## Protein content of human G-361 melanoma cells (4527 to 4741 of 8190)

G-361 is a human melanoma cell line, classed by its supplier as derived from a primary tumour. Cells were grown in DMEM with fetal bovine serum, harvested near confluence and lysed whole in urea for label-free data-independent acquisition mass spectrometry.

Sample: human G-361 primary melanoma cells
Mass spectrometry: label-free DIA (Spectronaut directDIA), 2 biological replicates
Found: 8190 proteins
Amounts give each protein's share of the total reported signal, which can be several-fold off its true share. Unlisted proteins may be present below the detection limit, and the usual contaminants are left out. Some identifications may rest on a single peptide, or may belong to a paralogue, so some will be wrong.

PPM1H [Q9ULR3]: 20 ppm; RILPL1 [Q5EBL4]: 20 ppm; CDK12 [Q9NYV4]: 20 ppm; MDN1 [Q9NU22]: 20 ppm; FHL3 [Q13643]: 20 ppm; POM121C [A8CG34]: 20 ppm; CDC42EP4 [Q9H3Q1]: 20 ppm; TSEN34 [Q9BSV6]: 20 ppm; METTL9 [Q9H1A3]: 20 ppm; CEBPB [P17676]: 20 ppm; AFG2B [Q9BVQ7]: 20 ppm; CANT1 [Q8WVQ1]: 20 ppm; PDK3 [Q15120]: 20 ppm; NEMF [O60524]: 20 ppm; SAMHD1 [Q9Y3Z3]: 20 ppm; SMARCA2 [P51531]: 20 ppm; WASHC2A [Q641Q2]: 20 ppm; MKRN2 [Q9H000]: 20 ppm.
DNAJC17 [Q9NVM6]: 20 ppm; DENND4C [Q5VZ89]: 20 ppm; PHF2 [O75151]: 20 ppm; PDZD11 [Q5EBL8]: 20 ppm; MTRR [Q9UBK8]: 20 ppm; PRKAB2 [O43741]: 20 ppm; CCDC90B [Q9GZT6]: 20 ppm; TTI1 [O43156]: 20 ppm; TBC1D7 [Q9P0N9]: 20 ppm; UTP23 [Q9BRU9]: 20 ppm; NUMB [P49757]: 20 ppm; ELOVL5 [Q9NYP7]: 20 ppm; ENG [P17813]: 20 ppm; TMEM101 [Q96IK0]: 20 ppm; TUBGCP3 [Q96CW5]: 20 ppm; CKS1B [P61024]: 20 ppm; WAPL [Q7Z5K2]: 20 ppm; SEPTIN3 [Q9UH03]: 20 ppm.
KCTD12 [Q96CX2]: 20 ppm; CLCN3 [P51790]: 20 ppm; USF2 [Q15853]: 20 ppm; PAEP [P09466]: 20 ppm; ZCCHC9 [Q8N567]: 20 ppm; VANGL2 [Q9ULK5]: 20 ppm; RAB23 [Q9ULC3]: 20 ppm; RABIF [P47224]: 20 ppm; GABPA [Q06546]: 20 ppm; TTC27 [Q6P3X3]: 20 ppm; SMAP2 [Q8WU79]: 20 ppm; SPAST [Q9UBP0]: 20 ppm; MIOS [Q9NXC5]: 20 ppm; BRD3 [Q15059]: 20 ppm; RNF14 [Q9UBS8]: 20 ppm; RNASEH2B [Q5TBB1]: 20 ppm; SYNRG [Q9UMZ2]: 20 ppm; F11R [Q9Y624]: 20 ppm.
GPSM1 [Q86YR5]: 20 ppm; RANBP10 [Q6VN20]: 20 ppm; GPATCH8 [Q9UKJ3]: 20 ppm; PPP4R3B [Q5MIZ7]: 20 ppm; SLFN5 [Q08AF3]: 20 ppm; NADK [O95544]: 20 ppm; TMEM167B [Q9NRX6]: 20 ppm; CIT [O14578]: 20 ppm; FHIP2A [Q5W0V3]: 20 ppm; ARHGAP18 [Q8N392]: 20 ppm; ATG16L1 [Q676U5]: 20 ppm; MPZL1 [O95297]: 20 ppm; MAN2A2 [P49641]: 20 ppm; PNPLA8 [Q9NP80]: 20 ppm; CYTH1 [Q15438]: 20 ppm; CWC22 [Q9HCG8]: 20 ppm; GYG2 [O15488]: 20 ppm; GPR137B [O60478]: 20 ppm.
SIGMAR1 [Q99720]: 20 ppm; OSBPL11 [Q9BXB4]: 20 ppm; SFT2D3 [Q587I9]: 20 ppm; ISOC2 [Q96AB3]: 20 ppm; ODF2L [Q9ULJ1]: 20 ppm; WDR91 [A4D1P6]: 20 ppm; CCDC9 [Q9Y3X0]: 20 ppm; DPY19L1 [Q2PZI1]: 20 ppm; MED18 [Q9BUE0]: 20 ppm; MERTK [Q12866]: 20 ppm; NT5DC2 [Q9H857]: 20 ppm; BLOC1S5 [Q8TDH9]: 20 ppm; TSC22D2 [O75157]: 20 ppm; NMI [Q13287]: 19 ppm; MINDY2 [Q8NBR6]: 19 ppm; RWDD4 [Q6NW29]: 19 ppm; SERINC5 [Q86VE9]: 19 ppm; BCKDK [O14874]: 19 ppm.
ZNRF2 [Q8NHG8]: 19 ppm; PIP4K2B [P78356]: 19 ppm; RPS6KA5 [O75582]: 19 ppm; FEZ2 [Q9UHY8]: 19 ppm; RARS2 [Q5T160]: 19 ppm; EI24 [O14681]: 19 ppm; TACC3 [Q9Y6A5]: 19 ppm; FAM118B [Q9BPY3]: 19 ppm; TBC1D16 [Q8TBP0]: 19 ppm; UBE2J1 [Q9Y385]: 19 ppm; CDKN2AIP [Q9NXV6]: 19 ppm; BCL10 [O95999]: 19 ppm; ANAPC5 [Q9UJX4]: 19 ppm; DSTYK [Q6XUX3]: 19 ppm; PGAP6 [Q9HCN3]: 19 ppm; IER3IP1 [Q9Y5U9]: 19 ppm; TSC1 [Q92574]: 19 ppm; HMCES [Q96FZ2]: 19 ppm.
EBP [Q15125]: 19 ppm; TBC1D10B [Q4KMP7]: 19 ppm; PIP4P2 [Q8N4L2]: 19 ppm; TMEM63B [Q5T3F8]: 19 ppm; SH3BP4 [Q9P0V3]: 19 ppm; PHLDA2 [Q53GA4]: 19 ppm; PRKCA [P17252]: 19 ppm; CHAF1B [Q13112]: 19 ppm; ITPR1 [Q14643]: 19 ppm; RALGAPB [Q86X10]: 19 ppm; POLR2I [P36954]: 19 ppm; PTP4A1 [Q93096]: 19 ppm; PFKFB3 [Q16875]: 19 ppm; TAB1 [Q15750]: 19 ppm; PBRM1 [Q86U86]: 19 ppm; NADK2 [Q4G0N4]: 19 ppm; EED [O75530]: 19 ppm; USP16 [Q9Y5T5]: 19 ppm.
WNK4 [Q96J92]: 19 ppm; TANC2 [Q9HCD6]: 19 ppm; MORC3 [Q14149]: 19 ppm; LIPA [P38571]: 19 ppm; OSBPL10 [Q9BXB5]: 19 ppm; SAP130 [Q9H0E3]: 19 ppm; ATF7IP [Q6VMQ6]: 19 ppm; PSMG4 [Q5JS54]: 19 ppm; ABCC4 [O15439]: 19 ppm; SMG9 [Q9H0W8]: 19 ppm; RNF7 [Q9UBF6]: 19 ppm; MDP1 [Q86V88]: 19 ppm; CAPN7 [Q9Y6W3]: 19 ppm; NOL8 [Q76FK4]: 19 ppm; BMI1 [P35226]: 19 ppm; MGST1 [P10620]: 19 ppm; PABIR1 [Q96E09]: 19 ppm; FOSL2 [P15408]: 19 ppm.
VIPAS39 [Q9H9C1]: 19 ppm; LBR [Q14739]: 19 ppm; CIC [Q96RK0]: 19 ppm; RINT1 [Q6NUQ1]: 19 ppm; LSM14B [Q9BX40]: 19 ppm; NDUFAF5 [Q5TEU4]: 19 ppm; CCNT1 [O60563]: 19 ppm; RABEP2 [Q9H5N1]: 19 ppm; RENBP [P51606]: 19 ppm; DHPS [P49366]: 19 ppm; SHROOM4 [Q9ULL8]: 19 ppm; SELENOS [Q9BQE4]: 19 ppm; TAF9 [Q16594]: 19 ppm; TRAF6 [Q9Y4K3]: 19 ppm; INTS15 [Q96N11]: 19 ppm; MCRIP1 [C9JLW8]: 19 ppm; USE1 [Q9NZ43]: 19 ppm; CTU1 [Q7Z7A3]: 19 ppm.
TMED3 [Q9Y3Q3]: 19 ppm; LIMCH1 [Q9UPQ0]: 19 ppm; SETD7 [Q8WTS6]: 19 ppm; YJU2 [Q9BW85]: 19 ppm; MTMR1 [Q13613]: 19 ppm; MAPK1IP1L [Q8NDC0]: 19 ppm; CTU2 [Q2VPK5]: 19 ppm; VIRMA [Q69YN4]: 19 ppm; RSRC1 [Q96IZ7]: 19 ppm; VPS13A [Q96RL7]: 19 ppm; SLC30A1 [Q9Y6M5]: 19 ppm; NFYC [Q13952]: 19 ppm; THBS1 [P07996]: 19 ppm; TIMM29 [Q9BSF4]: 19 ppm; DMXL2 [Q8TDJ6]: 19 ppm; IRF2BP1 [Q8IU81]: 19 ppm; CNOT11 [Q9UKZ1]: 19 ppm; TMEM168 [Q9H0V1]: 19 ppm.
PAFAH2 [Q99487]: 19 ppm; PRIM2 [P49643]: 19 ppm; CIR1 [Q86X95]: 19 ppm; ASF1B [Q9NVP2]: 18 ppm; MTFP1 [Q9UDX5]: 18 ppm; ATE1 [O95260]: 18 ppm; HEATR5A [Q86XA9]: 18 ppm; TRRAP [Q9Y4A5]: 18 ppm; IRAK4 [Q9NWZ3]: 18 ppm; DONSON [Q9NYP3]: 18 ppm; MEAF6 [Q9HAF1]: 18 ppm; CBR4 [Q8N4T8]: 18 ppm; TELO2 [Q9Y4R8]: 18 ppm; KAT7 [O95251]: 18 ppm; HLA-DPA1 [P20036]: 18 ppm; PLEKHM2 [Q8IWE5]: 18 ppm; RCOR1 [Q9UKL0]: 18 ppm; LIG4 [P49917]: 18 ppm.
SLC12A4 [Q9UP95]: 18 ppm; SLC24A5 [Q71RS6]: 18 ppm; PIKFYVE [Q9Y2I7]: 18 ppm; CHPT1 [Q8WUD6]: 18 ppm; MAGOH [P61326]: 18 ppm; ATP6V0A2 [Q9Y487]: 18 ppm; MAP3K20 [Q9NYL2]: 18 ppm; BRAP [Q7Z569]: 18 ppm; MAEA [Q7L5Y9]: 18 ppm; ANAPC2 [Q9UJX6]: 18 ppm; UAP1 [Q16222]: 18 ppm; PRKAB1 [Q9Y478]: 18 ppm; CNOT10 [Q9H9A5]: 18 ppm; DHTKD1 [Q96HY7]: 18 ppm; NCALD [P61601]: 18 ppm; CLK3 [P49761]: 18 ppm; METTL14 [Q9HCE5]: 18 ppm.